# Peptidyl-glycine alpha-amidating monooxygenase B (Pam), Cricetulus griseus

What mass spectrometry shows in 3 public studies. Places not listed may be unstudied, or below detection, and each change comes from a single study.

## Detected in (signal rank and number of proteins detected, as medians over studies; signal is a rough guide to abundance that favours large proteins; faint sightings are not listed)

  CHO-K1GS cells [#2500 of 4700 (1 study)]

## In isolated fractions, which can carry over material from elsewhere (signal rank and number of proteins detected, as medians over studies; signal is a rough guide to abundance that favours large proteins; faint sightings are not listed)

  CHO cells, culture medium [#400 of 1400 (1 study)]

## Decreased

  stationary phase (168 h) vs exponential growth phase (96 h), in non-antibody-producing CHO-K1GS cells grown in shake-flask culture: 1.7× (n=4)

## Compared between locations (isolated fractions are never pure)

  small extracellular vesicles vs microvesicles, late death phase, in Cricetulus griseus CHO-K1 cells: quantified only in EV late death (n=2)